== Acsl3 – Fatty acid CoA ligase Acsl3 in Rattus norvegicus ==

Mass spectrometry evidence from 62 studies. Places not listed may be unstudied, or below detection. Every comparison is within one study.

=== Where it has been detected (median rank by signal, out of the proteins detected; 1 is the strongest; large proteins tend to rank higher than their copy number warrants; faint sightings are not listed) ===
spermatocytes | no. 310 of 4300 (1 study)
spermatids | no. 370 of 4200 (1 study)
C6 cells | no. 240 of 1300 (1 study)
neurointermediate lobe of pituitary | no. 1400 of 7400 (2 studies, 1300 to 1600)
R28 cells | no. 1200 of 4200 (1 study)
Sertoli cells | no. 1300 of 4400 (1 study)
atrial cardiomyocytes | no. 1300 of 4400 (1 study)
spinal cord | no. 1600 of 5500 (4 studies, 930 to 3800)
frontal cortex | no. 1700 of 5800 (2 studies, 1400 to 1900)
plantaris muscle | no. 730 of 1100 (1 study)
testis | no. 1200 of 3000 (4 studies, 790 to 1400)
spinal dorsal horn | no. 920 of 1700 (1 study)
PC12 cells | no. 1400 of 3600 (1 study)
cultured neuronal cells | no. 1900 of 6300 (1 study)
astrocytes | no. 1400 of 3700 (1 study)
medial amygdala | no. 1600 of 4500 (1 study)
cortical neurons | no. 1400 of 3300 (2 studies, 1000 to 1800)
submandibular gland | no. 1700 of 4700 (1 study)
liver | no. 1800 of 4900 (2 studies, 1200 to 2300)
hippocampus | no. 1700 of 4600 (8 studies, middle half 1300 to 1800)
oligodendrocyte precursor cells | no. 1600 of 3400 (1 study)
cerebellar white matter | no. 1900 of 4900 (1 study)
nucleus accumbens | no. 2200 of 5900 (2 studies, 2100 to 2300)
prostate | no. 1800 of 3900 (1 study)
brain | no. 1600 of 3300 (8 studies, middle half 1500 to 1800)
kidney | no. 2300 of 6200 (4 studies, 1700 to 3200)
primitive heart tube | no. 2500 of 7100 (1 study)
heart primordium | no. 2500 of 7200 (1 study)
lateral septum | no. 1800 of 3800 (1 study)
skeletal muscle | no. 1500 of 2600 (2 studies, 940 to 2100)
medial prefrontal cortex | no. 2000 of 4500 (1 study)
cerebellum molecular layer | no. 2200 of 5100 (1 study)
NR8383 cells | no. 2400 of 6000 (1 study)
neocortex | no. 1800 of 3300 (1 study)
bone marrow mesenchymal stromal cells | no. 2900 of 7300 (1 study)
INS-1 832/13 cells | no. 1900 of 3200 (1 study)
kidney tubules | no. 2700 of 5900 (1 study)
cardiomyocytes | no. 2300 of 4200 (2 studies, 1700 to 2900)
INS-1E cells | no. 3900 of 10000 (1 study)
cerebral cortex | no. 2600 of 3900 (1 study)
glomerulus | no. 3400 of 6200 (1 study)
lung | no. 3300 of 5100 (3 studies, 1600 to 4300)
heart | no. 4300 of 6700 (1 study)

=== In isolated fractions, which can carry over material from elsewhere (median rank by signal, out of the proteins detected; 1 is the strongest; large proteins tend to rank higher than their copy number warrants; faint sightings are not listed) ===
L6 myoblasts, membranes | no. 85 of 6200 (1 study)
liver, microsomes | no. 440 of 5400 (1 study)
cultured neurons, membranes | no. 440 of 2300 (1 study)
frontal cortex, synaptosomes | no. 1100 of 6700 (1 study)
brain, synaptic vesicles | no. 790 of 3200 (1 study)
hippocampus, synaptoneurosomes | no. 860 of 3800 (1 study)
INS-1E cells, membranes | no. 1700 of 9300 (1 study)

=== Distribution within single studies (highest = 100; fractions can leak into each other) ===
testis 100, brain 68, liver 41, skeletal muscle 40, down to kidney 20
testis 100, skeletal muscle 43, kidney 26, lung 24
fractions of INS-1E cells: membranes 100, whole 31, nucleus 14

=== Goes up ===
angiotumoroids of primary rat breast tumor cells co-cultured with adipose-derived microvascular fragments in low-attachment culture vs spheroids of rat adipose-derived microvascular fragments grown in low-attachment culture | angiotumoroid (tumor cells plus microvascular fragments) vs microvascular fragment spheroid | 1.6-fold (n=4)
membrane-enriched fraction of rat L6 myoblast cell line differentiated into myotubes | 1 day of differentiation vs undifferentiated myoblasts | 1.3-fold (n=3)
liver of adult female Wistar rats | pregnancy (day 18 of gestation) vs non-pregnant | 1.7-fold (n=7)

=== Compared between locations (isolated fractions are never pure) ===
Rattus norvegicus | cardiac fibroblasts vs cardiomyocytes | 2-fold lower (n=3)
Rattus norvegicus INS-1E cells | membrane fraction vs total lysate | 2.6-fold higher (n=3)
Rattus norvegicus INS-1E cells | nucleus vs total lysate | 2.4-fold lower (n=3)
Rattus norvegicus | skeletal muscle vs heart | quantified only in muscle (n=8, technical repeats)
Rattus norvegicus | leg muscle vs kidney | 1.7-fold higher (n=4)
Rattus norvegicus | testis vs liver, both fresh frozen | 4.7-fold higher (n=4)
Rattus norvegicus | testis vs kidney | 3.9-fold higher (n=4)